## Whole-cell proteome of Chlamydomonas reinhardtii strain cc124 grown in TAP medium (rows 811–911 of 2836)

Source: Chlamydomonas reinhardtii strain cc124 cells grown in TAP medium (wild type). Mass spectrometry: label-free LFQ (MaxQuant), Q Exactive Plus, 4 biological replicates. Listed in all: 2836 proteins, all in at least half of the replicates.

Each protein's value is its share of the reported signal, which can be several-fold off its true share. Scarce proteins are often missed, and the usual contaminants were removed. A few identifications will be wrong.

| Rank | Gene | Accession | Name | Amount (%) | Seen in |
| --- | --- | --- | --- | --- | --- |
| 811 | CYN20-2 | CHLRE_12g544150v5 | Cyclophilin___(1 of 5) K03768 - peptidyl-prolyl cis-trans isomerase B (cyclophilin B) | 0.014 | 4/4 |
| 812 | SUFD1 | CHLRE_12g513950v5 | Iron-sulfur cluster assembly protein___(1 of 1) K09015 - Fe-S cluster assembly protein SufD (sufD) | 0.014 | 4/4 |
| 813 | CHLRE_11g467400v5 | CHLRE_11g467400v5 | //unknown protein// | 0.014 | 4/4 |
| 814 | CGL56 | CHLRE_05g247450v5 | Putative rhodanese-like protein___(1 of 1) PTHR34209//PTHR34209:SF1 - FAMILY NOT NAMED // RHODANESE/CELL CYCLE CONTROL PHOSPHATASE SUPERFAMILY PROTEIN | 0.013 | 4/4 |
| 815 | DHC13 | CHLRE_03g145127v5 | Outer Arm Dynein Heavy Chain alpha___(1 of 2) PTHR10676//PTHR10676:SF36 - DYNEIN HEAVY CHAIN FAMILY PROTEIN // SUBFAMILY NOT NAMED | 0.013 | 4/4 |
| 816 | TEF4 | CHLRE_02g111450v5 | Rhodanese-like protein___(1 of 25) PF00581 - Rhodanese-like domain (Rhodanese) | 0.013 | 4/4 |
| 817 | CPN11 | CHLRE_16g673729v5 | Chaperonin 11, probably chloroplastic___(1 of 1) PTHR10772//PTHR10772:SF13 - 10 KDA HEAT SHOCK PROTEIN // CHLOROPLAST CHAPERONIN 10 | 0.013 | 4/4 |
| 818 | PRPS6 | CHLRE_12g520600v5 | Chloroplast Ribosomal Protein S6___(1 of 1) PTHR21011:SF1 - 28S RIBOSOMAL PROTEIN S6, MITOCHONDRIAL | 0.013 | 4/4 |
| 819 | CHLRE_01g001750v5 | CHLRE_01g001750v5 | peptidylprolyl isomerase | 0.013 | 4/4 |
| 820 | BCC2 | CHLRE_01g037850v5 | Acetyl-CoA biotin carboxyl carrier___(1 of 12) PF00364 - Biotin-requiring enzyme (Biotin_lipoyl) | 0.013 | 4/4 |
| 821 | HEL57 | CHLRE_12g539100v5 | DEAD box RNA helicase___(1 of 1) K14811 - ATP-dependent RNA helicase DBP3 | 0.013 | 4/4 |
| 822 | NFS1 | CHLRE_02g146250v5 | Cysteine desulfurase___(1 of 1) PTHR11601:SF34 - CYSTEINE DESULFURASE, MITOCHONDRIAL | 0.013 | 4/4 |
| 823 | CHM1 | CHLRE_03g155200v5 | Chorismate mutase___(1 of 1) 5.4.99.5 - Chorismate mutase / Hydroxyphenylpyruvate synthase | 0.013 | 4/4 |
| 824 | FAP179 | CHLRE_17g742300v5 | Flagellar Associated Protein 179___(1 of 6) K00799 - glutathione S-transferase (GST, gst) | 0.013 | 4/4 |
| 825 | DHC14 | CHLRE_09g403800v5 | Flagellar outer arm dynein heavy chain beta___(1 of 2) PTHR10676//PTHR10676:SF36 - DYNEIN HEAVY CHAIN FAMILY PROTEIN // SUBFAMILY NOT NAMED | 0.013 | 4/4 |
| 826 | CHLRE_03g144967v5 | CHLRE_03g144967v5 | (1 of 1) K17681 - ATPase family AAA domain-containing protein 3A/B (ATAD3A_B) | 0.013 | 4/4 |
| 827 | CHLRE_01g044600v5 | CHLRE_01g044600v5 | (1 of 2) PF17047 - Synaptotagmin-like mitochondrial-lipid-binding domain (SMP_LBD) | 0.013 | 4/4 |
| 828 | CHLRE_03g196900v5 | CHLRE_03g196900v5 | (1 of 1) PTHR10809//PTHR10809:SF6 - VESICLE-ASSOCIATED MEMBRANE PROTEIN-ASSOCIATED PROTEIN // AT11025P-RELATED | 0.013 | 4/4 |
| 829 | CHLRE_10g443700v5 | CHLRE_10g443700v5 | (1 of 5) PTHR22849//PTHR22849:SF39 - WDSAM1 PROTEIN // SUBFAMILY NOT NAMED | 0.013 | 3/4 |
| 830 | TSG2 | CHLRE_10g433000v5 | Glycyl-tRNA synthetase___(1 of 1) K14164 - glycyl-tRNA synthetase (glyQS) | 0.013 | 4/4 |
| 831 | CHLRE_06g279400v5 | CHLRE_06g279400v5 | Serine carboxypeptidase___(1 of 3) K09645 - vitellogenic carboxypeptidase-like protein | 0.013 | 4/4 |
| 832 | TEF10a | CHLRE_03g146167v5 | Uncharacterized protein | 0.013 | 4/4 |
| 833 | CHLRE_17g726850v5 | CHLRE_17g726850v5 | Similar to Sjogren Syndrome Antigen A2___(1 of 3) K11089 - 60 kDa SS-A/Ro ribonucleoprotein (TROVE2, SSA2) | 0.013 | 4/4 |
| 834 | CHLRE_15g635067v5 | CHLRE_15g635067v5 | (1 of 3) PTHR30570:SF0 - PHOSPHATE-BINDING PROTEIN PSTS | 0.013 | 4/4 |
| 835 | VTE6 | CHLRE_14g624350v5 | Tocopherol O-methyltransferase___(1 of 1) K18534 - MPBQ/MSBQ methyltransferase (K18534) | 0.013 | 4/4 |
| 836 | CYN19-3 | CHLRE_13g588100v5 | Cyclophilin___(1 of 1) K09565 - peptidyl-prolyl isomerase F (cyclophilin D) (PPIF) | 0.013 | 4/4 |
| 837 | NHP2 | CHLRE_16g690500v5 | Nucleolar protein, Small subunit of H/ACA snoRNPs___(1 of 1) PTHR23105//PTHR23105:SF61 - RIBOSOMAL PROTEIN L7AE FAMILY MEMBER // SUBFAMILY NOT NAMED | 0.013 | 4/4 |
| 838 | CHLRE_09g409500v5 | CHLRE_09g409500v5 | (1 of 1) PTHR13516 - RIBONUCLEASE P SUBUNIT P25 | 0.013 | 4/4 |
| 839 | DHC1B | CHLRE_06g250300v5 | Cytoplasmic Dynein 1b Heavy Chain___(1 of 1) K10414 - dynein heavy chain 2, cytosolic (DYNC2H, DNCH2) | 0.013 | 4/4 |
| 840 | TEF21 | CHLRE_09g388750v5 | Phosphoinositide phosphatase___(1 of 1) PTHR11200:SF170 - PHOSPHOINOSITIDE PHOSPHATASE SAC1 | 0.013 | 4/4 |
| 841 | PYK5 | CHLRE_02g147900v5 | Pyruvate kinase___(1 of 3) PTHR11817:SF4 - PYRUVATE KINASE | 0.013 | 4/4 |
| 842 | HOP | CHLRE_03g189950v5 | HSP70-HSP90 organizing protein___(1 of 1) K09553 - stress-induced-phosphoprotein 1 (STIP1) | 0.013 | 4/4 |
| 843 | CHLRE_03g182450v5 | CHLRE_03g182450v5 | Uncharacterized protein | 0.013 | 4/4 |
| 844 | CHLRE_17g742200v5 | CHLRE_17g742200v5 | (1 of 1) PTHR22870//PTHR22870:SF220 - REGULATOR OF CHROMOSOME CONDENSATION // RCC1 AND BTB DOMAIN-CONTAINING PROTEIN 2 | 0.013 | 4/4 |
| 845 | ANS1 | CHLRE_06g306601v5 | Anthranilate synthase, alpha subunit___(1 of 1) 2.1.1.148//4.1.3.27 | 0.013 | 4/4 |
| 846 | FAP340 | CHLRE_07g325734v5 | Flagellar Associated Protein 340___(1 of 1) PTHR11349:SF44 - NUCLEOSIDE DIPHOSPHATE KINASE II, CHLOROPLASTIC | 0.013 | 4/4 |
| 847 | CHLRE_07g326950v5 | CHLRE_07g326950v5 | (1 of 2) K15437 - aminoacyl tRNA synthase complex-interacting multifunctional protein 1 (AIMP1, ARC1) | 0.013 | 4/4 |
| 848 | GUK2 | CHLRE_09g394102v5 | Guanylate kinase___(1 of 1) PTHR23117//PTHR23117:SF13 - GUANYLATE KINASE-RELATED // GUANYLATE KINASE | 0.013 | 4/4 |
| 849 | TGL1 | CHLRE_01g002400v5 | Triacylglycerol lipase___(1 of 1) PTHR21493//PTHR21493:SF119 - CGI-141-RELATED/LIPASE CONTAINING PROTEIN // TRIGLYCERIDE LIPASE-RELATED | 0.013 | 4/4 |
| 850 | SRS7 | CHLRE_06g278239v5 | Serine/arginine-rich pre-mRNA splicing factor___(1 of 2) K12890 - splicing factor, arginine/serine-rich 1/9 (SFRS1_9) | 0.013 | 4/4 |
| 851 | CHLRE_04g220200v5 | CHLRE_04g220200v5 | (1 of 1) PTHR16254:SF13 - K(+) EFFLUX ANTIPORTER 1, CHLOROPLASTIC-RELATED | 0.013 | 4/4 |
| 852 | EIF5B1 | CHLRE_02g078100v5 | Eukaryotic initiation factor, eIF-5B___(1 of 1) K03243 - translation initiation factor 5B (EIF5B) | 0.013 | 4/4 |
| 853 | PFK2 | CHLRE_12g553250v5 | Phosphofructokinase___(1 of 3) K00850 - 6-phosphofructokinase 1 (pfkA, PFK) | 0.013 | 4/4 |
| 854 | FAP329 | CHLRE_09g388850v5 | Flagellar Asociated Protein 329___(1 of 5) K01537 - Ca2+-transporting ATPase (E3.6.3.8) | 0.013 | 4/4 |
| 855 | CHLRE_16g688050v5 | CHLRE_16g688050v5 | (1 of 1) PTHR32091//PTHR32091:SF0 - FAMILY NOT NAMED // EUKARYOTIC INITIATION FACTOR 4B-RELATED | 0.013 | 4/4 |
| 856 | CSK6 | CHLRE_14g619166v5 | Casein kinase II-related Ser/Thr kinase, alpha chain___(1 of 3) K03097 - casein kinase II subunit alpha (CSNK2A) | 0.012 | 4/4 |
| 857 | TOM20 | CHLRE_12g534600v5 |  | 0.012 | 4/4 |
| 858 | EFP1 | CHLRE_16g691000v5 | Organellar elongation factor P___(1 of 1) K02356 - elongation factor P (efp) | 0.012 | 4/4 |
| 859 | CHLRE_17g741000v5 | CHLRE_17g741000v5 | (1 of 1) K13249 - translocon-associated protein subunit alpha (SSR1) | 0.012 | 4/4 |
| 860 | CHLRE_14g624201v5 | CHLRE_14g624201v5 | (1 of 1) PTHR10438:SF247 - THIOREDOXIN-LIKE PROTEIN CDSP32, CHLOROPLASTIC | 0.012 | 4/4 |
| 861 | RPN6 | CHLRE_02g097650v5 | 26S proteasome regulatory subunit___(1 of 1) K03036 - 26S proteasome regulatory subunit N6 (PSMD11, RPN6) | 0.012 | 4/4 |
| 862 | TRXH | P80028 | Thioredoxin H-type | 0.012 | 4/4 |
| 863 | NUO5 | CHLRE_10g450400v5 | NADH:ubiquinone oxidoreductase 24 kDa subunit___(1 of 1) K03943 - NADH dehydrogenase (ubiquinone) flavoprotein 2 (NDUFV2) | 0.012 | 4/4 |
| 864 | CDPK9 | Cre07.g328900.t1.2 | Calcium/calmodulin-dependent protein kinase___(1 of 6) PTHR24349:SF23 - MAP KINASE-ACTIVATED PROTEIN KINASE 5 | 0.012 | 4/4 |
| 865 | CHLRE_48g761147v5 | CHLRE_48g761147v5 | //unknown protein// | 0.012 | 4/4 |
| 866 | CHLRE_07g332450v5 | CHLRE_07g332450v5 | (1 of 1) PTHR31528//PTHR31528:SF1 - FAMILY NOT NAMED // PYRIMIDINE PRECURSOR BIOSYNTHESIS ENZYME THI11-RELATED | 0.012 | 4/4 |
| 867 | CHLRE_06g278195v5 | CHLRE_06g278195v5 | //unknown protein// | 0.012 | 4/4 |
| 868 | CAM3 | CHLRE_01g016300v5 | Calmodulin-like protein___(1 of 61) PF13499 - EF-hand domain pair (EF-hand_7) | 0.012 | 4/4 |
| 869 | CGL63 | CHLRE_10g444800v5 | Conserved in the Green Lineage | 0.012 | 4/4 |
| 870 | CHLRE_02g074650v5 | CHLRE_02g074650v5 | (1 of 1) PTHR23244//PTHR23244:SF315 - KELCH REPEAT DOMAIN // SUBFAMILY NOT NAMED | 0.012 | 4/4 |
| 871 | POC7 | CHLRE_07g356400v5 | similar to GMP phosphodiesterase, delta subunit___(1 of 1) PTHR12951 - RETINAL PROTEIN 4 | 0.012 | 4/4 |
| 872 | RPT1 | CHLRE_14g625400v5 | 26S proteasome regulatory subunit___(1 of 1) K03061 - 26S proteasome regulatory subunit T1 (PSMC2, RPT1) | 0.012 | 4/4 |
| 873 | CHLRE_09g389430v5 | CHLRE_09g389430v5 | (1 of 1) PTHR11538:SF40 - PHENYLALANINE--TRNA LIGASE ALPHA SUBUNIT | 0.012 | 4/4 |
| 874 | CHLRE_10g452350v5 | CHLRE_10g452350v5 | //unknown protein// | 0.012 | 4/4 |
| 875 | FBA2 | CHLRE_02g093450v5 | Fructose-1,6-bisphosphate aldolase___(1 of 2) PTHR11627:SF20 - FRUCTOSE-BISPHOSPHATE ALDOLASE | 0.012 | 4/4 |
| 876 | PMA3 | CHLRE_03g164600v5 | P-type ATPase/cation transporter, plasma membrane___(1 of 3) K01535 - H+-transporting ATPase (E3.6.3.6) | 0.012 | 4/4 |
| 877 | STA11 | CHLRE_03g181500v5 | 4-alpha-glucanotransferase___(1 of 1) PTHR32438//PTHR32438:SF5 - FAMILY NOT NAMED // 4-ALPHA-GLUCANOTRANSFERASE DPE1, CHLOROPLASTIC/AMYLOPLASTIC | 0.012 | 4/4 |
| 878 | CHLRE_12g524400v5 | CHLRE_12g524400v5 | (1 of 1) PTHR11977//PTHR11977:SF16 - VILLIN // VILLIN-LIKE PROTEIN QUAIL | 0.012 | 4/4 |
| 879 | GSR1 | CHLRE_06g262100v5 | Glutathione reductase___(1 of 2) 1.8.1.7 - Glutathione-disulfide reductase / NADPH:oxidized-glutathione oxidoreductase | 0.012 | 4/4 |
| 880 | NOT1 | CHLRE_14g632950v5 | Component of CCR4-NOT transcriptional regulator complex___(1 of 1) K12604 - CCR4-NOT transcription complex subunit 1 (CNOT1, NOT1) | 0.012 | 4/4 |
| 881 | CGL59 | CHLRE_06g280650v5 | Conserved in the Green Lineage | 0.012 | 4/4 |
| 882 | CHLRE_10g461250v5 | CHLRE_10g461250v5 | (1 of 1) K06027 - vesicle-fusing ATPase (NSF) | 0.012 | 4/4 |
| 883 | CHLRE_14g615950v5 | CHLRE_14g615950v5 | (1 of 2) K03235 - elongation factor 3 (EF3, TEF3) | 0.012 | 4/4 |
| 884 | CHLRE_06g300550v5 | CHLRE_06g300550v5 | (1 of 14) PF02493 - MORN repeat (MORN) | 0.012 | 4/4 |
| 885 | CHLRE_15g639150v5 | CHLRE_15g639150v5 | (1 of 1) K17800 - LETM1 and EF-hand domain-containing protein 1, mitochondrial (LETM1, MDM38) | 0.012 | 4/4 |
| 886 | NAGK1 | CHLRE_01g015000v5 | Acetylglutamate kinase___(1 of 1) 2.7.2.8 - Acetylglutamate kinase | 0.012 | 4/4 |
| 887 | CHLRE_06g278098v5 | CHLRE_06g278098v5 | Methylcrotonoyl-CoA carboxylase alpha subunit___(1 of 2) 6.4.1.4 - Methylcrotonoyl-CoA carboxylase / Methylcrotonyl-CoA carboxylase | 0.012 | 4/4 |
| 888 | USP | CHLRE_14g621751v5 | Wide substrate-specificity UDP-sugar pyrophosphorylase___(1 of 1) 2.7.7.64 - UTP-monosaccharide-1-phosphate uridylyltransferase / USP | 0.012 | 4/4 |
| 889 | CUL3 | CHLRE_17g734400v5 | Ubiquitin ligase SCF complex subunit Cullin___(1 of 1) K03347 - cullin 1 (CUL1, CDC53) | 0.012 | 4/4 |
| 890 | CHLRE_03g145727v5 | CHLRE_03g145727v5 | tyrosine--tRNA ligase | 0.012 | 4/4 |
| 891 | PHC3 | CHLRE_06g278162v5 | Pherophorin-chlamydomonas homolog 3___(1 of 70) PF12499 - Pherophorin (DUF3707) | 0.012 | 4/4 |
| 892 | CHLRE_09g410250v5 | CHLRE_09g410250v5 | //unknown protein// | 0.012 | 4/4 |
| 893 | CHLRE_16g695100v5 | CHLRE_16g695100v5 | (1 of 1) PTHR10909//PTHR10909:SF331 - ELECTRON TRANSPORT OXIDOREDUCTASE // ACYL-COENZYME A OXIDASE 4, PEROXISOMAL | 0.012 | 4/4 |
| 894 | CHLRE_08g361850v5 | CHLRE_08g361850v5 | (1 of 1) PF05981 - CreA protein (CreA) | 0.012 | 4/4 |
| 895 | MME6 | CHLRE_06g251400v5 | NADP-dependent malic enzyme___(1 of 5) 1.1.1.40 | 0.012 | 4/4 |
| 896 | RPT5 | CHLRE_10g439150v5 | 26S proteasome regulatory subunit___(1 of 1) K03065 - 26S proteasome regulatory subunit T5 (PSMC3, RPT5) | 0.012 | 4/4 |
| 897 | IPB3 | CHLRE_13g562450v5 | Importin beta, RAN-binding protein 7,8___(1 of 1) PTHR10997//PTHR10997:SF18 - IMPORTIN-7, 8, 11 // D-IMPORTIN 7/RANBP7 | 0.012 | 4/4 |
| 898 | POA5 | CHLRE_17g724350v5 | 20S proteasome alpha subunit E___(1 of 1) K02729 - 20S proteasome subunit alpha 5 (PSMA5) | 0.012 | 4/4 |
| 899 | CHLRE_10g437950v5 | CHLRE_10g437950v5 | (1 of 1) 3.2.1.114 - Mannosyl-oligosaccharide 1,3-1,6-alpha-mannosidase / Mannosidase II | 0.012 | 4/4 |
| 900 | CHLRE_10g436500v5 | CHLRE_10g436500v5 | SurE-like phosphatase/nucleotidase___(1 of 1) PTHR30457:SF0 - 5/3-NUCLEOTIDASE SURE | 0.012 | 4/4 |
| 901 | HDH1 | CHLRE_02g077350v5 | Histidinol dehydrogenase___(1 of 1) 1.1.1.23 - Histidinol dehydrogenase | 0.012 | 4/4 |
| 902 | GSK3 | CHLRE_12g511850v5 | Glycogen Synthase Kinase 3___(1 of 1) K03083 - glycogen synthase kinase 3 beta (GSK3B) | 0.012 | 4/4 |
| 903 | HSK2 | CHLRE_02g082250v5 | Homoserine kinase___(1 of 1) K00872 - homoserine kinase (thrB1) | 0.011 | 4/4 |
| 904 | CHLRE_16g651923v5 | CHLRE_16g651923v5 | (1 of 1) PTHR10668//PTHR10668:SF5 - PHYTOENE DEHYDROGENASE // BIOGENESIS OF LYSOSOME-RELATED ORGANELLES COMPLEX 1 SUBUNIT 2 | 0.011 | 4/4 |
| 905 | NIP1 | CHLRE_02g119550v5 | NaCl-inducible protein | 0.011 | 4/4 |
| 906 | CHLRE_16g692901v5 | CHLRE_16g692901v5 | (1 of 3) PTHR13748//PTHR13748:SF43 - COBW-RELATED // SUBFAMILY NOT NAMED | 0.011 | 4/4 |
| 907 | CHLRE_03g199759v5 | CHLRE_03g199759v5 | (1 of 1) PTHR10972:SF96 - OXYSTEROL-BINDING PROTEIN | 0.011 | 4/4 |
| 908 | CHLRE_03g150700v5 | CHLRE_03g150700v5 | (1 of 1) KOG1710//KOG4214 - MYND Zn-finger and ankyrin repeat protein // Myotrophin and similar proteins | 0.011 | 4/4 |
| 909 | PSBP4 | CHLRE_08g362900v5 | PsbP-like protein anchored in thylakoid lumen___(1 of 14) PF01789 - PsbP (PsbP) | 0.011 | 4/4 |
| 910 | ATPVD1 | CHLRE_03g176250v5 | Vacuolar ATP synthase subunit D___(1 of 1) K02146 - V-type H+-transporting ATPase subunit d (ATPeV0D, ATP6D) | 0.011 | 4/4 |
| 911 | CHLRE_12g532100v5 | CHLRE_12g532100v5 | //unknown protein// | 0.011 | 4/4 |